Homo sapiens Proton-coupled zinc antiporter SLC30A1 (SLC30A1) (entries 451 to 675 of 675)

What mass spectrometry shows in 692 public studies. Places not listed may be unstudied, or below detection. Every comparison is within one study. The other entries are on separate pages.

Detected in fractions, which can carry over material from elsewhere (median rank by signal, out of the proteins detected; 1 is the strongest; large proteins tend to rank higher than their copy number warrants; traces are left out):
• engineered vascular tissue, soluble extract — no. 1300 of 8100 (1 study)
• K562 cells, mitochondria insoluble fraction — no. 780 of 2700 (1 study)
• MRC-5 cells, membranes — no. 820 of 2800 (1 study)
• K562 cells, mitochondria — no. 920 of 3100 (1 study)
• NLF cells, plasma membrane — no. 1100 of 4300 (1 study)
• metastatic melanoma tissue, extracellular vesicles — no. 1300 of 6000 (1 study)
• engineered vascular tissue, ECM-enriched extract (guanidine) — no. 1900 of 7800 (1 study)
• glioblastoma cells, mitochondria-associated membranes — no. 2100 of 7500 (1 study)

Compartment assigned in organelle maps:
• plasma membrane — U2OS cells, MRC-5 cells, fibroblasts, HFFF2 cells, HCC827 cells, U251 cells, HEK293 cells, iNeurons, CFBE41o- cells, A549 cells

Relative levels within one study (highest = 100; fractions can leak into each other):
• biliary tract cancer cell lines 100, pancreas cancer cell lines 82, endometrium cancer cell lines 78, ovary cancer cell lines 76, down to haematopoietic and lymphoid cancer cell lines 23
• hCMEC/D3 cells plasma membrane 100, HBMEC/ciB cells plasma membrane 63, hCMEC/D3 cells crude membranes 42, HBMEC/ciB cells crude membranes 37
• BT-549 cells 100, HCC1937 cells 98, HCC70 cells 86, SK-BR-3 cells 79, down to MCF7 cells 43
• BT-20 cells 100, HCC38 cells 87, CAL-51 cells 81, HCC1143 cells 80, down to MCF7 cells 44
• HCC2157 cells 100, SUM185PE cells 90, MDA-MB-231 cells 84, HCC1937 cells 69, down to MDA-MB-453 cells 36
• hepatic stellate cells 100, hepatocytes 95, Kupffer cells 30, liver sinusoidal endothelial cells 29
• foreskin fibroblasts 100, embryonic stem cells 66, embryoid bodies 51
• REH cells cell surface 100, SEM cells cell surface 28, KOPN-8 cells cell surface 25, RS4;11 cells cell surface 23, down to BEL-1 cells cell surface 4
• RPMI-7951 cells 100, SH-4 cells 96, SK-MEL-3 cells 69, SK-MEL-1 cells 63, down to G-361 cells 45
• TALL-104 cells 100, CCRF-HSB-2 cells 51, 697 cells 47, REH cells 46, down to ALL-SIL cells 13
• COR-L24 cells 100, SU.86.86 cells 67, KYSE-270 cells 37, TT cells 36
• Caco-2 cells membranes 100, PNT2 cells membranes 89, SK-BR-3 cells membranes 22
• SK-N-AS cells 100, CAL-33 cells 52, HEK293T cells 34, Jurkat cells 16
• U2OS cells 100, RPE1 cells 61, HCT116 cells 31, HEK293T cells 23
• HepG2 cells 100, HuH-6 cells 96, PLC/PRF/5 cells 79, HLF cells 75, down to Hep3B cells 34
• NCI-H1975 cells 100, SK-MEL-2 cells 83, BLM cells 64, LPS141 cells 61, down to Jurkat cells 16
• MM.1S cells extracellular vesicles 100, U266 cells extracellular vesicles 18, H929 cells extracellular vesicles 5
• AsPC-1 cells 100, SW1990 cells 83, MIA PaCa-2 cells 46, PANC-1 cells 26, down to HPAC cells 13
• U2OS cells 100, HepG2 cells 77, K562 cells 44, A549 cells 43, down to RKO cells 8
• HepG2 cells 100, Huh-6 cells 97, PH5CH-LTm cells 93, PLC/PRF/5 cells 79, down to Hep3B cells 34
• GIN31 cells 100, GIN8 cells 41, astrocytes 32
• GIN8 cells membranes 100, GIN31 cells membranes 92, astrocytes membranes 49, GIN28 cells membranes 23
• A2780 cells 100, OVSAHO cells 72, NIH:OVCAR-3 cells 64, KURAMOCHI cells 57, down to ES-2 cells 19
• fractions of neural stem cells: nucleus 100, whole 59, cytosol 37
• NOMO-1 cells 100, K562 cells 63, MOLM-16 cells 32

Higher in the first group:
• 6 Gy irradiation (48 h) vs untreated, in PBRM1 knockout cells [human 1BR3-hTERT immortalized fibroblasts]: 1.7x (n=2)
• long-term zinc treatment vs untreated [human 22Rv1 prostate cancer cells]: 110x (n=3)
• PeS-9 (4 µM, 48 h) vs DMSO vehicle [human 22Rv1 prostate cancer cells]: 1.6x (n=3)
• riboflavin-deficient vs 1 µM riboflavin medium, 144 h [human A375 melanoma cells]: 2.1x (n=5)
• CR-1-31-B (10 nM, 36 h) vs DMSO [human A375 melanoma cells]: 3.2x (n=4)
• CR-1-31-B (10 nM, 36 h) vs DMSO [BRAF-inhibitor-resistant human A375R melanoma cells selected with PLX4032]: 2.2x (n=4)
• NS1 G184R vs NS1 G184 virus (F103/M106 background) [human A549 cells]: 1.5x (n=6)
• NS1 G184R vs NS1 G184 virus (dsRNA-binding mutant, F103/M106 background) [human A549 cells]: 2.1x (n=6)
• tubercidin vs DMSO, SARS-CoV infected [human A549-ACE2 cells]: 2.3x (n=4)
• tubercidin vs DMSO, SARS-CoV-2 infected [human A549-ACE2 cells]: 2.3x (n=4)
• osteogenic induction for 14 days vs growth medium (day 0), mock control cells [human ASC/TERT1 adipose-derived mesenchymal stem cells carrying an empty vector]: 1.6x (n=3)
• EBV infection (2 days) vs uninfected [primary B cells isolated from human peripheral blood and cultured]: 1.9x (n=3)
• EBV infection (4 days) vs uninfected [primary B cells isolated from human peripheral blood and cultured]: 1.6x (n=3)
• EBV infection (7 days) vs uninfected [primary B cells isolated from human peripheral blood and cultured]: 1.6x (n=3)
• EBV infection (28 days) vs uninfected [primary B cells isolated from human peripheral blood and cultured]: 2.4x (n=3)
• 1% O2 vs 20% O2 for 7 days [primary human coronary artery endothelial cells cultured for 7 days]: 2.8x (n=5)
• Torin plus ATR inhibitor vs Torin alone [cultured human cells (FamC set)]: 1.3x (n=4)
• Torin plus ATR inhibitor vs Torin alone [cultured human cells (FamB set)]: 1.4x (n=4)
• STM METTL3 inhibitor vs DMSO [cultured human cells]: 1.7x (n=4)
• 30 days of differentiation vs undifferentiated stem cells [human neocortex-derived neuroepithelial stem cell cultures]: 1.8x (n=3)
• 60 days of differentiation vs undifferentiated stem cells [human neocortex-derived neuroepithelial stem cell cultures]: 2.1x (n=3)
• 90 days of differentiation vs undifferentiated stem cells [human neocortex-derived neuroepithelial stem cell cultures]: 2.3x (n=3)
• 120 days of differentiation vs undifferentiated stem cells [human neocortex-derived neuroepithelial stem cell cultures]: 2.5x (n=2)
• HSV-1 infection 36 h vs 0 h [human gingival fibroblasts cultured in vitro]: 1.6x (n=3)
• 5 µM FRB44 vs untreated [patient-derived GNS166 glioma stem cells cultured as adherent neural stem cell cultures]: 1.6x (n=4)
• 5 µM FRB56 vs untreated [patient-derived GNS166 glioma stem cells cultured as adherent neural stem cell cultures]: 2.1x (n=4)
• 30 µM cannabidiol for 24 h vs ethanol solvent control [cultured human granulosa cells from patients undergoing reproductive procedures]: 1.9x (n=5)
• chronic heat stress 39 °C for 1 day vs 37 °C, wild type [human HEK293T cells]: 1.8x (n=3)
• simvastatin (25 µM, 48 h) vs vehicle control [human HepG2 cells]: 2.1x (n=3, technical repeats)
• narciclasine (24 h) vs DMSO [human HMC3 microglial cells]: 2x (n=3)
• Torin2 (24 h) vs DMSO [human HMC3 microglial cells]: 2x (n=3)
• miR-940 overexpression vs control pre-miR transfection [human HT-1080 fibrosarcoma cells]: 2.1x (n=4)
• elesclomol with CuCl2 vs vehicle (DMSO) [human HT-1080 fibrosarcoma cells]: 1.8x (n=3)
• 10 mM FAC with copper vs untreated [human Huh7 hepatoma cells]: 1.8x (n=4)
• day 7 vs day 0 of differentiation [human imBMEP-A immortalized bone marrow erythroid progenitor cells]: 3.6x (n=8)
• induced hepatocytes vs iPSCs, both control [induced hepatocytes differentiated from human iPSCs in culture vs human induced pluripotent stem cells]: 1.5x (n=5)
• day 17 of differentiation vs day 0 [human induced pluripotent stem cells differentiated into keratinocytes in culture]: 3.2x (n=5)
• day 7 of neuronal differentiation vs undifferentiated iPSCs [human KOLF2.1J iPSCs differentiated into neurons in culture]: 3.3x (n=5)
• day 10 of neuronal differentiation vs undifferentiated iPSCs [human KOLF2.1J iPSCs differentiated into neurons in culture]: 3x (n=5)
• day 14 of neuronal differentiation vs undifferentiated iPSCs [human KOLF2.1J iPSCs differentiated into neurons in culture]: 5x (n=5)
• day 21 of neuronal differentiation vs undifferentiated iPSCs [human KOLF2.1J iPSCs differentiated into neurons in culture]: 3.9x (n=5)
• day 28 of neuronal differentiation vs undifferentiated iPSCs [human KOLF2.1J iPSCs differentiated into neurons in culture]: 4x (n=5)
• day 9 of differentiation vs day 0 iPSCs [human Ff-I01 iPSCs differentiated into hepatocyte-like cells in 2D culture]: 2.5x (n=3)
• day 11 of differentiation vs day 0 iPSCs [human Ff-I01 iPSCs differentiated into hepatocyte-like cells in 2D culture]: 3x (n=3)
• day 13 of differentiation vs day 0 iPSCs [human Ff-I01 iPSCs differentiated into hepatocyte-like cells in 2D culture]: 5.4x (n=3)
• day 17 of differentiation vs day 0 iPSCs [human Ff-I01 iPSCs differentiated into hepatocyte-like cells in 2D culture]: 9.7x (n=2)
• day 21 of differentiation vs day 0 iPSCs [human Ff-I01 iPSCs differentiated into hepatocyte-like cells in 2D culture]: 7.5x (n=3)
• basal-out suspension culture vs Matrigel culture, both in differentiation medium for 6 days [human jejunal enteroids derived from adult stem cells]: 1.6x (n=4)
• apical-out suspension culture vs Matrigel culture, both in differentiation medium for 6 days [human jejunal enteroids derived from adult stem cells]: 2.2x (n=4)
• MYLIP knockdown vs non-targeting control [lysosomes isolated by Lyso-IP from human K562 CRISPRi cells (total lysosomal extract)]: 1.3x (n=3)
• ATP6V1E1 knockdown vs non-targeting control [lysosomes isolated by Lyso-IP from human K562 CRISPRi cells (total lysosomal extract)]: 1.6x (n=3)
• 50 µM forskolin (24 h) vs ethanol solvent control [human KGN granulosa tumor cells]: 1.7x (n=3)
• hepatocellular carcinoma vs intrahepatic cholangiocarcinoma on normal liver [fresh-frozen tumour tissue from patients with liver or bile duct cancers]: 2.4x (n=6)
• hepatocellular carcinoma tumor vs adjacent non-tumorous liver [immune cell-depleted cell pellets (tumor, hepatocyte and stromal cells) from liver tissue of patients with hepatocellular carcinoma]: 2.2x (n=29)
• ruxolitinib vs untreated, both in hypoxia (1% O2) [mitochondria isolated from human MCF-7 cells]: 1.6x
• cisplatin-resistant vs cisplatin-sensitive [human MDA-MB-231 triple-negative breast cancer cells]: 1.9x (n=3)
• palbociclib (7 days) vs DMSO, in serum-containing medium [human MDA-MB-231 breast cancer cells]: 1.4x (n=2)
• palbociclib (7 days) vs DMSO, serum-free medium for the last 24 h [human MDA-MB-231 breast cancer cells]: 1.4x (n=3)
• doxycycline-induced CTTN knockdown vs uninduced [Mel-167 circulating melanoma tumor cell line with doxycycline-inducible CTTN shRNA]: 3x (n=3)
• M1 polarization (LPS + IFN-gamma) vs M2 polarization (IL-4 + IL-13) [in vitro polarized macrophages derived from blood monocytes of healthy donors]: 2.1x (n=3)
• CAF-induced MDSC vs immature dendritic cells [monocyte-derived myeloid cells from healthy human blood donors]: 5.8x (n=3)
• EZH2 inhibitor vs DMSO [human OCI-Ly18 diffuse large B cell lymphoma cells]: 1.6x (n=4)
• doxycycline-induced CDS2 knockout vs DMSO vehicle [human OMM2.5 uveal melanoma cells expressing Cas9 with a doxycycline-inducible CDS2 sgRNA]: 1.6x (n=3)
• sotorasib (3 days) vs DMSO [human pancreatic ductal adenocarcinoma cells]: 1.5x (n=3)
• sotorasib (5 days) vs DMSO [human pancreatic ductal adenocarcinoma cells]: 1.9x (n=3)
• day 59 duct-like organoids vs day 13 pancreatic progenitors [pancreatic cells differentiated in vitro from human embryonic stem cell line HUES8]: 1.6x (n=3)
• 500 nM brequinar (7 days) vs DMSO [human PaTu-8902 pancreatic cancer cells]: 1.5x (n=3)
• 5 uM brequinar (7 days) vs DMSO [human PaTu-8902 pancreatic cancer cells]: 1.5x (n=3)
• long-term zinc treatment vs untreated [human PC-3 prostate cancer cells]: 7.2x (n=3)
• compound T (48 h) vs DMSO [human PC3 cells]: 1.7x (n=3)
• β-boswellic acid (50 µM, 48 h) vs untreated [human PC-3 prostate cancer cells]: 1.6x (n=3)
• palbociclib alone (enlarged) vs palbociclib plus Torin1 for 6 days [human RPE1 cells arrested in G1 with palbociclib]: 1.5x (n=3)
• enlarged cells vs contact-inhibited cells, both in palbociclib for 6 days [human RPE1 cells arrested in G1 with palbociclib]: 1.3x (n=3)
• differentiation for 10 days vs undifferentiated, wild type [human SH-SY5Y neuroblastoma cells]: 2.1x (n=3)
• VZV infection (48 h) vs uninfected [human SK-N-BE2 neuroblastoma cells]: 4.9x (n=12)
• VZV infection (22 h) vs uninfected [human SK-N-BE2 neuroblastoma cells]: quantified only in VZV 22 h (n=4)
• VZV infection (30 h) vs uninfected [human SK-N-BE2 neuroblastoma cells]: quantified only in VZV 30 h (n=4)
• EZH2 inhibitor vs DMSO [human SU-DHL-6 diffuse large B cell lymphoma cells]: 1.5x (n=4)
• DOT1L inhibitor plus EZH2 inhibitor vs DMSO [human SU-DHL-6 diffuse large B cell lymphoma cells]: 1.8x (n=4)
• MVA infection (12 h) vs mock-infected (12 h) [PMA-differentiated human THP-1 macrophages]: 1.6x (n=2)
• MVA infection with cytosine arabinoside (12 h) vs mock-infected (12 h) [PMA-differentiated human THP-1 macrophages]: 1.5x (n=2)
• PMA-differentiated M0 macrophages vs undifferentiated THP-1 monocytes [PMA-differentiated human THP-1 macrophages vs human THP-1 cells]: 2x (n=3)
• lytic reactivation vs latent, both UV-crosslinked [XRNAX interphase extracts from KSHV-infected human TREx-BCBL1-RTA cells]: quantified only in lytic UV (n=2)
• chloroquine vs untreated [small extracellular vesicles from human triple-negative breast cancer cells]: 1.3x (n=3)
• temozolomide for 21 days vs untreated [human U251 glioblastoma cells under continuous temozolomide treatment]: 1.7x (n=5)
• Nutlin-3a (24 h) vs DMSO, in parental cells [human U2OS osteosarcoma cells]: 1.9x (n=10)
• Nutlin-3a (24 h) vs DMSO, in RFX7 knock-out cells [human U2OS osteosarcoma cells]: 1.6x (n=10)
• DON vs untreated [human U937 promonocytic cells]: 1.6x (n=3)
• DON plus prostratin vs untreated [human U937 promonocytic cells]: 1.4x (n=3)
• 100 mM ethanol for 48 h vs untreated [human VL-17A cells (HepG2 derivative overexpressing alcohol dehydrogenase and CYP2E1)]: 1.6x (n=5)

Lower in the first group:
• 3D culture vs 2D adherent culture, control shGFP cells [human A673 Ewing sarcoma cells]: 1.6x (n=3)
• triciribine (6 h) vs DMSO (6 h) [human ALL-SIL T-cell acute lymphoblastic leukemia cells]: 1.3x (n=4)
• SARS-CoV-2 infection vs mock, both vehicle-treated [primary normal human bronchial epithelial cells (NHBE) grown in culture]: 2x (n=6)
• BT-549 triple-negative breast cancer cells vs non-tumorigenic MCF-10A cells [human BT-549 breast cancer cells vs human MCF-10A breast epithelial cells]: 5.2x (n=9)
• 3D culture vs 2D culture [human C3A hepatocellular carcinoma cells]: 1.9x (n=3)
• cortical organoids (IDMA medium) vs undifferentiated iPSCs [10-week cortical organoids differentiated from human induced pluripotent stem cells vs human induced pluripotent stem cells (UCLiOO017-A-1 line)]: 2.6x (n=3)
• cortical organoids (BrainPhys medium) vs undifferentiated iPSCs [10-week cortical organoids differentiated from human induced pluripotent stem cells vs human induced pluripotent stem cells (UCLiOO017-A-1 line)]: 6x (n=3)
• Torin vs DMSO [cultured human cells (FamC set)]: 1.4x (n=4)
• cysteine vs untreated [human cultured cells]: 1.8x (n=3)
• embryoid bodies vs iPSCs [embryoid bodies differentiated from human hi12 iPSCs vs human hi12 induced pluripotent stem cells]: 1.5x (n=3)
• embryoid body differentiation vs undifferentiated stem cells [embryoid bodies differentiated from human H9 embryonic stem cells vs human H9 embryonic stem cells]: 1.3x (n=3)
• hydrocortisone (2.75 µM, 48 h) vs vehicle [human H1944 lung adenocarcinoma cells grown after hormone deprivation]: 2.5x (n=3)
• HNF4A DNA-binding domain deletion vs wild type, at day 16 [immature hepatocytes (day 16 of differentiation) derived from human embryonic stem cells]: 1.9x (n=4)
• day 7 of neuronal induction vs undifferentiated iPSCs [human iPSC-derived cells carrying doxycycline-inducible NGN2, cultured feeder-free]: 1.8x (n=3)
• iPSC 201B7 vs parental dermal fibroblasts [human induced pluripotent stem cells 201B7 vs human dermal fibroblasts HDF1388 in culture]: 2.5x (n=3)
• JC polyomavirus infection (day 21) vs mock infection [small extracellular vesicles from the supernatant of human iPSC-derived astrocytes]: 1.6x (n=4)
• day 5 vs day 0 of doxycycline-induced NGN3 differentiation [human NGN3-inducible iPSC-derived neurons (NGN3m line) differentiated in culture]: quantified only in Day 0 (n=3)
• day 34 vs day 22 of differentiation [kidney organoids differentiated from human induced pluripotent stem cells]: 4.3x (n=3)
• MALAT1 knockdown vs negative control [human LM3 hepatocellular carcinoma cells]: 1.7x (n=3)
• large cell neuroendocrine carcinoma vs adenocarcinoma [early-stage non-small cell lung cancer tumours]: 1.3x (n=10)
• STARD7 shRNA knockdown vs control shRNA [human MCF7 breast cancer cells]: 1.6x (n=3)
• MDA-MB-231 triple-negative breast cancer cells vs non-tumorigenic MCF-10A cells [human MDA-MB-231 breast cancer cells vs human MCF-10A breast epithelial cells]: 2.1x (n=9)
• M2a (M-CSF, then IL-4 and IL-13) vs M1 (GM-CSF, then LPS and IFN-γ) [primary human monocyte-derived macrophages differentiated in vitro from blood CD14+ monocytes]: 5.7x (n=4)
• day 10 vs day 1 of differentiation, with IGF1 [primary human myotubes differentiated in culture from skeletal muscle myoblasts in serum-free medium]: 1.9x (n=4)
• doxycycline-induced EWSR1-FLI1 knockdown vs untreated [human RD-ES Ewing sarcoma cells with doxycycline-inducible EWSR1-FLI1 shRNA]: 1.8x (n=3)
• miR-143 mimic vs scrambled control miRNA [primary human retinal endothelial cells]: 1.6x (n=4)
• GPX1 shRNA knockdown vs non-targeting control shRNA [human T-5H-FC#1 myxoid liposarcoma model cells transduced with lentiviral shRNA, grown as adherent monolayer cultures]: 2.6x (n=3)
• U266 EVs vs MM.1s EVs [extracellular vesicles from human U266 multiple myeloma cells vs extracellular vesicles from human MM.1s multiple myeloma cells]: 4.5x (n=3)

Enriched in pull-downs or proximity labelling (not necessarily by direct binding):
• HA-SARS-CoV-2 ORF3 pull-down vs control pull-down [anti-HA pull-downs from human A549 cells expressing HA-tagged viral proteins]: quantified only in SARS2 ORF3 (n=4)
• wild-type KRAS PhastID pull-down vs no-bait control [PhastID proximity-labeling streptavidin pull-downs from human A549 cells]: quantified only in KRAS WT bait (n=3)
• KRAS G12C PhastID pull-down vs no-bait control [PhastID proximity-labeling streptavidin pull-downs from human A549 cells]: quantified only in KRAS G12C bait (n=3)
• KRAS G12D PhastID pull-down vs no-bait control [PhastID proximity-labeling streptavidin pull-downs from human A549 cells]: quantified only in KRAS G12D bait (n=3)
• KRAS G12V PhastID pull-down vs no-bait control [PhastID proximity-labeling streptavidin pull-downs from human A549 cells]: quantified only in KRAS G12V bait (n=3)
• CD9-TurboID vs cytosolic TurboID, 30 min biotin [streptavidin pull-downs of biotinylated proteins from CD9-knockout human A549 lung epithelial cells]: 21x (n=3)
• CD9-TurboID vs cytosolic TurboID, 60 min biotin [streptavidin pull-downs of biotinylated proteins from CD9-knockout human A549 lung epithelial cells]: 36x (n=3)
• CD9-TurboID vs cytosolic TurboID, 240 min biotin [streptavidin pull-downs of biotinylated proteins from CD9-knockout human A549 lung epithelial cells]: 98x (n=3)
• FLAG-PLIN5 pull-down vs FLAG-β-Gal pull-down [anti-FLAG pull-downs from human AC16 cardiomyocytes]: quantified only in PLIN5 wt IP (n=3)
• FLAG-PLIN5(Δ461-463) pull-down vs FLAG-β-Gal pull-down [anti-FLAG pull-downs from human AC16 cardiomyocytes]: quantified only in PLIN5 Δ461-463 IP (n=3)
• anti-PD-L1 proximity biotinylation pull-down vs IgG1 isotype control [streptavidin pull-downs of surface proximity-biotinylated proteins from human BLM melanoma cells]: 3.4x (n=3)
• biotin vs no biotin in MyrPalm-BirA* cells [streptavidin pull-downs from human cells expressing MyrPalm-BirA*]: quantified only in MyrPalm plus biotin (n=4)
• MyrPalm-BirA* with biotin vs non-targeted BirA* [streptavidin pull-downs from human cells expressing MyrPalm-BirA* vs streptavidin pull-downs from human cells expressing BirA*]: quantified only in MyrPalm plus biotin (n=3)
• biotin vs no biotin in MyrPalm-BirA* cells [streptavidin pull-downs from sucrose-gradient fractions of human cells expressing MyrPalm-BirA*]: quantified only in MyrPalm plus biotin (n=3)
• MyrPalm-BirA* with biotin vs non-targeted BirA* [streptavidin pull-downs from sucrose-gradient fractions of human cells expressing MyrPalm-BirA* vs streptavidin pull-downs from sucrose-gradient fractions of human cells expressing BirA*]: quantified only in MyrPalm plus biotin (n=2)
• x-alk-TA probe with UV vs without UV [neutravidin pull-downs of clicked probe-labeled proteins from human epithelial cancer cells]: 2.3x (n=4)
• CD47 pull-down vs control vector [anti-HA pull-downs from human glioblastoma cells]: quantified only in CD47 full length (n=3)
• GFP-METTL9 pull-down vs GFP alone [GFP-Trap pull-downs from human HEK-293 T-REx Flp-In cells]: quantified only in GFP-METTL9 (n=3)
• EPHB6-BirA*-FLAG pull-down vs YFP-BirA*-FLAG control [streptavidin pull-downs from human Flp-In T-REx HEK293 cells expressing BirA* fusion proteins, treated with tetracycline and biotin]: quantified only in EPHB6 bait (n=3)
• TurboID-CFTR WT pull-down vs non-transfected cells [streptavidin pull-downs of biotinylated proteins from human HEK293 cells]: quantified only in TurboID-CFTR WT (n=4)
• LYN-miniTurbo pull-down vs GFP-miniTurbo, both DMSO [streptavidin pull-downs of miniTurbo proximity labelling in human Flp-In T-REx 293 cells]: 9.8x (n=3)
• biotinylated glycoproteins vs non-biotinylated background, parental cells [cell surface of human 293T cells]: 350x (n=4)
• biotinylated glycoproteins vs non-biotinylated background, TECPR2 mutant cells [cell surface of human 293T cells]: 280x (n=4)
• YnPal probe vs palmitic acid control [NeutrAvidin pull-downs of clicked lipid-probe-labelled proteins from human HEK293T cells]: quantified only in YnPal wild type (n=2)
• with hydroxylamine vs without hydroxylamine [acyl-biotin exchange pull-downs from human HEK293T cells]: 7x (n=2)
• alk-16 labelling vs DMSO, both hydroxylamine eluted [click chemistry streptavidin pull-downs (hydroxylamine eluted) from human HEK293T cells]: quantified only in alk-16 (n=3)
• EPHA2-BirA*-FLAG BioID vs YFP-BirA*-FLAG control [streptavidin pull-downs from human HEK293 T-REx cells expressing BirA*-FLAG fusions, induced with tetracycline and treated with biotin]: quantified only in EPHA2 BioID (n=3)
• Flag-UBL3 pull-down vs Flag empty vector [anti-FLAG pull-downs from human MDA-MB-231 cells]: quantified only in Flag-UBL3 (n=3)
• Flag-UBL3 pull-down vs Flag-UBL3 C113/114A mutant pull-down [anti-FLAG pull-downs from human MDA-MB-231 cells]: quantified only in Flag-UBL3 (n=3)
• TYK2-TurboID vs TurboID-GFP-NES, no IFN-α2 [streptavidin pull-downs of biotinylated proteins from human MRC-5/hTERT lung fibroblasts expressing TurboID fusions]: quantified only in TYK2 0 min (n=3)
• TYK2-TurboID vs TurboID-GFP-NES, both with IFN-α2 for 20 min [streptavidin pull-downs of biotinylated proteins from human MRC-5/hTERT lung fibroblasts expressing TurboID fusions]: quantified only in TYK2 20 min (n=3)
• TYK2-TurboID vs TurboID-GFP-NES, both with IFN-α2 for 120 min [streptavidin pull-downs of biotinylated proteins from human MRC-5/hTERT lung fibroblasts expressing TurboID fusions]: quantified only in TYK2 120 min (n=3)
• biotin-labelled surface pull-down vs no-biotin control [surface-biotinylated proteins from human NCH82 glioblastoma cells]: quantified only in NCH82 biotin (n=3)
• 673A-Ald probe pull-down vs DMSO no-probe control [streptavidin pull-downs from human cells with doxycycline-induced NRAS Q61R expression after 14 days of senescence induction]: quantified only in 673A-Ald probe (n=4)
• 673A-MA probe pull-down vs DMSO no-probe control [streptavidin pull-downs from human cells with doxycycline-induced NRAS Q61R expression after 14 days of senescence induction]: quantified only in 673A-MA probe (n=4)
• ZDHHC20(Y181G) vs wild-type ZDHHC20, both labelled with 18-Bz probe [probe-labelled, click-enriched proteins from human PANC-1 cells overexpressing ZDHHC20]: 3x (n=4)
• BirA*-KRasG12V pull-down vs BirA* alone, cells on plastic dishes [streptavidin pull-downs from a human pancreatic cell line (KP4, Suit-2 or h6c7) expressing BirA* constructs]: quantified only in KRas plastic (n=3)
• basolateral biotinylated pull-down vs non-biotinylated background [NeutrAvidin pull-downs from polarized human T84 cell monolayers on transwell inserts]: 13x (n=4)
• biotin-labelled surface pull-down vs no-biotin control [surface-biotinylated proteins from human U-87 MG glioblastoma cells]: quantified only in U87 biotin (n=3)
• surface-biotinylated capture vs control capture, normoxia [streptavidin pull-downs from human U87MG glioma cells]: 24x (n=3)
• surface-biotinylated capture vs control capture, hypoxia [streptavidin pull-downs from human U87MG glioma cells]: 29x (n=3)
• endocytosed biotinylated capture vs control capture, normoxia [streptavidin pull-downs from human U87MG glioma cells]: 7.4x (n=3)
• endocytosed biotinylated capture vs control capture, hypoxia [streptavidin pull-downs from human U87MG glioma cells]: 13x (n=3)

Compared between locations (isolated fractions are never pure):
• cancer-associated fibroblasts vs cancer cell lines [Homo sapiens]: 4x higher (n=3)
• membrane/organelle fraction vs cytosol, resting cells [Homo sapiens CD4+ T cells]: 3.5x higher (n=3)
• isolated cerebral vessels vs bulk cortical tissue [cortical brain tissue of healthy adult humans]: 4x higher (n=4)
• cultured fibroblasts vs cultured keratinocytes [Homo sapiens]: 2.1x lower (n=5)
• foreskin fibroblasts vs H9 embryonic stem cells [Homo sapiens]: 1.5x higher (n=3)
• foreskin fibroblasts vs HS980 embryonic stem cells [Homo sapiens]: 1.5x higher (n=3)
• nuclear vs cytoplasmic fraction, mock-infected [Homo sapiens foreskin fibroblasts]: 1.6x higher (n=3)
• plasma membrane vs crude membrane in HBMEC/ciB cells [Homo sapiens HBMEC/ciB cells]: 1.6x higher (n=3)
• HBMEC/ciB vs hCMEC/D3 plasma membrane [Homo sapiens plasma membrane]: 1.5x lower (n=3)
• plasma membrane vs crude membrane in hCMEC/D3 cells [Homo sapiens hCMEC/D3 cells]: 2.2x higher (n=3)
• HepG2 cells vs PH5CH hepatocytes [Homo sapiens]: 1.6x higher (n=3)
• 30,000 g pellet vs 10,000 g pellet [extracellular vesicles from conditioned medium of human Jurkat cells]: 1.7x higher (n=3)
• 100,000 g pellet vs 10,000 g pellet [extracellular vesicles from conditioned medium of human Jurkat cells]: 1.6x higher (n=3)
• liver sinusoidal endothelial cells vs hepatocytes [Homo sapiens]: 3.3x lower (n=3)
• MoVes vs small EVs [extracellular vesicles from human MDA-MB-231 breast cancer cells]: 1.9x higher (n=3)
• nucleus vs cytosol [human neural stem cells]: 2.4x higher (n=4)
• small extracellular vesicles vs cell lysate [human SW480 colorectal cancer cells]: quantified only in SW480 sEV (n=3)
• large extracellular vesicles vs cell lysate [human SW480 colorectal cancer cells]: quantified only in SW480 lEV (n=3)
• small extracellular vesicles vs cell lysate [human SW620 colorectal cancer cells]: quantified only in SW620 sEV (n=3)
• large extracellular vesicles vs cell lysate [human SW620 colorectal cancer cells]: quantified only in SW620 lEV (n=3)
• small membrane-bound remnants vs cell lysate [human SW620 colorectal cancer cells]: quantified only in SW620 sMB-R (n=3)

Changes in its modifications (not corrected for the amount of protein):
• K444 acetylation (Q9Y6M5): HDAC3 knockout with catalytically inactive HDAC3 vs wild type [human HAP1 cells]: 1.3x lower (n=3)
• S466 phosphorylation (Q9Y6M5): 10% serum (10 min) vs untreated [human ML-1 cells]: 1.7x lower (n=4)
• S468 phosphorylation (Q9Y6M5): 10% serum (10 min) vs untreated [human cardiac myocytes (HCM) in culture]: 3.4x lower (n=4)
• S468 phosphorylation (Q9Y6M5): 10% serum (10 min) vs untreated [human ML-1 cells]: 2.7x lower (n=4)
• S468 phosphorylation (Q9Y6M5): DYRK1A(WT)-SFB overexpression vs parental [human RPE-1 retinal pigment epithelial cells]: 2x higher (n=4)
• S468 phosphorylation (Q9Y6M5): kinase-dead DYRK1A(K188R)-SFB vs wild-type DYRK1A-SFB overexpression [human RPE-1 retinal pigment epithelial cells]: 1.8x lower (n=4)
• T217 phosphorylation (Q9Y6M5): 10% serum (10 min) vs untreated [human cardiac myocytes (HCM) in culture]: 2.6x lower (n=4)
• T449 phosphorylation (Q9Y6M5): 10% serum (10 min) vs untreated [human cardiac myocytes (HCM) in culture]: 15x lower (n=4)
• T449 phosphorylation (Q9Y6M5): 10% serum (10 min) vs untreated [human ML-1 cells]: 3x lower (n=4)